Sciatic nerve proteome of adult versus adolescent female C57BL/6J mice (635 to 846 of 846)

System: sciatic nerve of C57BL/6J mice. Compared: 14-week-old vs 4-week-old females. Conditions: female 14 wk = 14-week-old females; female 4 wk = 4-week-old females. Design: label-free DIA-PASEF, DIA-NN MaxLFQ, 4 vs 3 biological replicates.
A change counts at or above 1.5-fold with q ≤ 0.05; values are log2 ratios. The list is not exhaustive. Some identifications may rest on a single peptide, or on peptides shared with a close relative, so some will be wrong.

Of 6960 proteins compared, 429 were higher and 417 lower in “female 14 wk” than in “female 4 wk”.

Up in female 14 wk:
gene_name,protein_name,log2_ratio
Park7,Parkinson disease protein 7 homolog,+0.7
Ddah1,"N(G),N(G)-dimethylarginine dimethylaminohydrolase 1",+0.7
Aox3/Xdh,Aldehyde oxidase 3,+0.7
Fxyd7,FXYD domain-containing ion transport regulator 7,+0.7
Lancl3,LanC-like protein 3,+0.7
Rtn4rl2,Reticulon-4 receptor-like 2,+0.7
Dmtn,Dematin,+0.7
Dcn,Decorin,+0.7
Pls3,Plastin-3,+0.7
Msrb2,"Methionine-R-sulfoxide reductase B2, mitochondrial",+0.7
Crip1,Cysteine-rich protein 1,+0.7
Gda,Guanine deaminase,+0.7
Mthfsd,Methenyltetrahydrofolate synthase domain-containing protein,+0.7
Cpne4,Copine-4,+0.7
Echdc3,"Enoyl-CoA hydratase domain-containing protein 3, mitochondrial",+0.7
Lhfpl2,LHFPL tetraspan subfamily member 2 protein,+0.7
Pzp,Pregnancy zone protein,+0.7
Ica1,Islet cell autoantigen 1,+0.7
Cyp4b1,Cytochrome P450 4B1,+0.7
Serpina1d,Alpha-1-antitrypsin 1-4,+0.7
H2-K1,,+0.7
Tpi1,Triosephosphate isomerase,+0.7
Pacsin1,Protein kinase C and casein kinase substrate in neurons protein 1,+0.7
Dnajb4,DnaJ homolog subfamily B member 4,+0.7
Sirpa,Tyrosine-protein phosphatase non-receptor type substrate 1,+0.7
Tigar,"Fructose-2,6-bisphosphatase TIGAR",+0.7
H2-Q10/H2-Q8/H2-Q9,"H-2 class I histocompatibility antigen, Q10 alpha chain",+0.7
Epb41l3,Band 4.1-like protein 3,+0.7
Ptk2b,Protein-tyrosine kinase 2-beta,+0.7
Patj,InaD-like protein,+0.7
Arhgap6,Rho GTPase-activating protein 6,+0.7
Stk26,Serine/threonine-protein kinase 26,+0.7
Anxa4,Annexin A4,+0.7
Mdh1,"Malate dehydrogenase, cytoplasmic",+0.7
Lgi3,Leucine-rich repeat LGI family member 3,+0.7
Slc44a2,Choline transporter-like protein 2,+0.7
Tap1,Antigen peptide transporter 1,+0.7
Gdap1l1,Ganglioside-induced differentiation-associated protein 1-like 1,+0.7
Ntn1,Netrin-1,+0.7
Mecp2,Methyl-CpG-binding protein 2,+0.7
Pklr/Pkm,Pyruvate kinase PKLR,+0.7
Arhgap27,Rho GTPase-activating protein 27,+0.7
Ids,Iduronate 2-sulfatase,+0.7
Rps6ka2,Ribosomal protein S6 kinase alpha-2,+0.6
Sdr39u1,Epimerase family protein SDR39U1,+0.6
Fxyd1,Phospholemman,+0.6
Efemp1,EGF-containing fibulin-like extracellular matrix protein 1,+0.6
Cd63,CD63 antigen,+0.6
Pebp1,Phosphatidylethanolamine-binding protein 1,+0.6
Col6a2,Collagen alpha-2(VI) chain,+0.6
Igkv7-33,Ig kappa chain V-I region S107A,+0.6
Bag3,BAG family molecular chaperone regulator 3,+0.6
Tgm2,Protein-glutamine gamma-glutamyltransferase 2,+0.6
Tspan8,Tetraspanin-8,+0.6
Epb41/Epb41l1,Protein 4.1,+0.6
Plxdc2,Plexin domain-containing protein 2,+0.6
Cd36,Platelet glycoprotein 4,+0.6
Dtnb,Dystrobrevin beta,+0.6
Irak3,Interleukin-1 receptor-associated kinase 3,+0.6
Cd81,CD81 antigen,+0.6
Dhdh,"Trans-1,2-dihydrobenzene-1,2-diol dehydrogenase",+0.6
C2,Complement C2,+0.6
Ina/Nefl/Nefm,Alpha-internexin,+0.6
Ogn,Mimecan,+0.6
Phyhipl,Phytanoyl-CoA hydroxylase-interacting protein-like,+0.6
Ephx1,Epoxide hydrolase 1,+0.6
Akr1b7,Aldo-keto reductase family 1 member B7,+0.6
Tubb3/Tubb4a/Tubb4b/…,Tubulin beta-3 chain,+0.6
Naxe,NAD(P)H-hydrate epimerase,+0.6
Palm,Paralemmin-1,+0.6
Brsk1,Serine/threonine-protein kinase BRSK1,+0.6
L1cam,Neural cell adhesion molecule L1,+0.6
Smoc2,SPARC-related modular calcium-binding protein 2,+0.6
Nexn,Nexilin,+0.6
Clu,Clusterin,+0.6
Map3k6,Mitogen-activated protein kinase kinase kinase 6,+0.6
Nckipsd,NCK-interacting protein with SH3 domain,+0.6
Drp2,Dystrophin-related protein 2,+0.6
Rac3,Ras-related C3 botulinum toxin substrate 3,+0.6
Gclm,Glutamate--cysteine ligase regulatory subunit,+0.6
Pcbd2,Pterin-4-alpha-carbinolamine dehydratase 2,+0.6
Cmklr1,Chemerin-like receptor 1,+0.6
Gna13,Guanine nucleotide-binding protein subunit alpha-13,+0.6
Vcam1,Vascular cell adhesion protein 1,+0.6
Hnmt,Histamine N-methyltransferase,+0.6
Mapt,Microtubule-associated protein tau,+0.6
Pgam1,Phosphoglycerate mutase 1,+0.6
Slc36a2,Proton-coupled amino acid transporter 2,+0.6
Lypla1,Acyl-protein thioesterase 1,+0.6
Ablim2,Actin-binding LIM protein 2,+0.6
Necap1,Adaptin ear-binding coat-associated protein 1,+0.6
Gstm2/Gstm4,Glutathione S-transferase Mu 2,+0.6
Synj1,Synaptojanin-1,+0.6
Sytl2,Synaptotagmin-like protein 2,+0.6
Chchd6,MICOS complex subunit Mic25,+0.6
Dcun1d2,DCN1-like protein 2,+0.6
Naalad2,N-acetylated-alpha-linked acidic dipeptidase 2,+0.6
Map6,Microtubule-associated protein 6,+0.6
Ppp4r4,Serine/threonine-protein phosphatase 4 regulatory subunit 4,+0.6
Pithd1,PITH domain-containing protein 1,+0.6
Camk1/Camk1d,Calcium/calmodulin-dependent protein kinase type 1,+0.6
Mfap5,Microfibrillar-associated protein 5,+0.6
Rp2,Protein XRP2,+0.6
Cadm2,Cell adhesion molecule 2,+0.6
Tomm34,Mitochondrial import receptor subunit TOM34,+0.6
Tubb4a/Tubb4b,Tubulin beta-4A chain,+0.6
Emilin2,EMILIN-2,+0.6
Isyna1,Inositol-3-phosphate synthase 1,+0.6
Pkm,Pyruvate kinase PKM,+0.6
Rem2,GTP-binding protein REM 2,+0.6
Eif5a2,Eukaryotic translation initiation factor 5A-2,+0.6
Adipoq,Adiponectin,+0.6
Pcmt1,Protein-L-isoaspartate(D-aspartate) O-methyltransferase,+0.6
Tapbp,Tapasin,+0.6
Dpt,Dermatopontin,+0.6
Hddc2,5'-deoxynucleotidase HDDC2,+0.6
Jam3,Junctional adhesion molecule C,+0.6
Col6a1,Collagen alpha-1(VI) chain,+0.6
Sdcbp,Syntenin-1,+0.6
Sgtb,Small glutamine-rich tetratricopeptide repeat-containing protein beta,+0.6
Dtd1,D-aminoacyl-tRNA deacylase 1,+0.6
Sgcd,Delta-sarcoglycan,+0.6
Ube2v2,Ubiquitin-conjugating enzyme E2 variant 2,+0.6
Fmo5,Flavin-containing monooxygenase 5,+0.6
Rufy3,Protein RUFY3,+0.6
Plscr4,Phospholipid scramblase 4,+0.6
Lum,Lumican,+0.6
Mettl7b,,+0.6
Arpp19/Ensa,cAMP-regulated phosphoprotein 19,+0.6
Isoc2a,Isochorismatase domain-containing protein 2A,+0.6
Guk1,Guanylate kinase,+0.6

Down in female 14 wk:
gene,name,log2_ratio
Rps4x,Small ribosomal subunit protein eS4,-0.6
Derl1,Derlin-1,-0.6
Aldh18a1,Delta-1-pyrroline-5-carboxylate synthase,-0.6
Ankrd40,Ankyrin repeat domain-containing protein 40,-0.6
Abca2,ATP-binding cassette sub-family A member 2,-0.6
Nelfcd,Negative elongation factor D,-0.6
Npc2,NPC intracellular cholesterol transporter 2,-0.6
Syncrip,Heterogeneous nuclear ribonucleoprotein Q,-0.6
Zdhhc17,Palmitoyltransferase ZDHHC17,-0.6
Tmem106b,Transmembrane protein 106B,-0.6
Matn2,Matrilin-2,-0.6
Smndc1,Survival of motor neuron-related-splicing factor 30,-0.6
Gosr2,Golgi SNAP receptor complex member 2,-0.6
Eif3g,Eukaryotic translation initiation factor 3 subunit G,-0.6
Rdh11,Retinol dehydrogenase 11,-0.6
Rps10,Small ribosomal subunit protein eS10,-0.6
Rer1,Protein RER1,-0.6
Ythdf3,YTH domain-containing family protein 3,-0.6
Bpnt2,"Golgi-resident adenosine 3',5'-bisphosphate 3'-phosphatase",-0.6
Rps26,Small ribosomal subunit protein eS26,-0.6
Rpl9,Large ribosomal subunit protein uL6,-0.6
Mlec,Malectin,-0.6
Rbm10,,-0.6
Kcnj10,ATP-sensitive inward rectifier potassium channel 10,-0.6
Agpat1,1-acyl-sn-glycerol-3-phosphate acyltransferase alpha,-0.6
Prkra,Interferon-inducible double-stranded RNA-dependent protein kinase activator A,-0.6
Rps16,Small ribosomal subunit protein uS9,-0.6
Surf4,Surfeit locus protein 4,-0.6
Rps19,Small ribosomal subunit protein eS19,-0.6
Itgb3,Integrin beta-3,-0.6
Tm9sf3,Transmembrane 9 superfamily member 3,-0.6
Hmox1,Heme oxygenase 1,-0.6
Snrnp40,U5 small nuclear ribonucleoprotein 40 kDa protein,-0.6
Api5,Apoptosis inhibitor 5,-0.6
Tmem33,Transmembrane protein 33,-0.6
Rnf213,E3 ubiquitin-protein ligase RNF213,-0.6
Wipi1,WD repeat domain phosphoinositide-interacting protein 1,-0.6
Emc2,ER membrane protein complex subunit 2,-0.6
Ebp,"3-beta-hydroxysteroid-Delta(8),Delta(7)-isomerase",-0.6
U2af2,Splicing factor U2AF 65 kDa subunit,-0.6
Pds5b,Sister chromatid cohesion protein PDS5 homolog B,-0.6
Lsm8,U6 snRNA-associated Sm-like protein LSm8,-0.6
Purb,Transcriptional regulator protein Pur-beta,-0.6
Ppib,Peptidyl-prolyl cis-trans isomerase B,-0.6
Rpl13a,Large ribosomal subunit protein uL13,-0.6
Ssr1,Translocon-associated protein subunit alpha,-0.6
Slc35a1,CMP-sialic acid transporter,-0.6
Kif19,Kinesin-like protein KIF19,-0.6
Ccdc102a,Coiled-coil domain-containing protein 102A,-0.6
Ctr9,RNA polymerase-associated protein CTR9 homolog,-0.6
Syvn1,E3 ubiquitin-protein ligase synoviolin,-0.6
Zfand6,AN1-type zinc finger protein 6,-0.6
Ilf3,Interleukin enhancer-binding factor 3,-0.6
Rpl6,Large ribosomal subunit protein eL6,-0.6
Erbb2,Receptor tyrosine-protein kinase erbB-2,-0.6
Zfpl1,Zinc finger protein-like 1,-0.6
Rpl18a,Large ribosomal subunit protein eL20,-0.6
Tmem230,Transmembrane protein 230,-0.6
Rps3,Small ribosomal subunit protein uS3,-0.6
Copg2,Coatomer subunit gamma-2,-0.6
Trim28,Transcription intermediary factor 1-beta,-0.6
Mospd2,Motile sperm domain-containing protein 2,-0.6
Tmem87a,Transmembrane protein 87A,-0.6
Rpl38,Large ribosomal subunit protein eL38,-0.6
Stt3a,Dolichyl-diphosphooligosaccharide--protein glycosyltransferase subunit STT3A,-0.6
Tmtc3,Protein O-mannosyl-transferase TMTC3,-0.6
Ssu72,RNA polymerase II subunit A C-terminal domain phosphatase SSU72,-0.6
Anp32b,Acidic leucine-rich nuclear phosphoprotein 32 family member B,-0.6
Rps5,Small ribosomal subunit protein uS7,-0.6
Sec23b,Protein transport protein Sec23B,-0.6
Sigmar1,Sigma non-opioid intracellular receptor 1,-0.6
Parp1,Poly [ADP-ribose] polymerase 1,-0.6
Rps8,Small ribosomal subunit protein eS8,-0.6
Rpl27a,Large ribosomal subunit protein uL15,-0.6
Dnajb11,DnaJ homolog subfamily B member 11,-0.6
Erp29,Endoplasmic reticulum resident protein 29,-0.6
Rpsa,Small ribosomal subunit protein uS2,-0.6
Marchf5,E3 ubiquitin-protein ligase MARCHF5,-0.6
Ncbp2,Nuclear cap-binding protein subunit 2,-0.6
Lman2l,VIP36-like protein,-0.6
Prkcq,Protein kinase C theta type,-0.6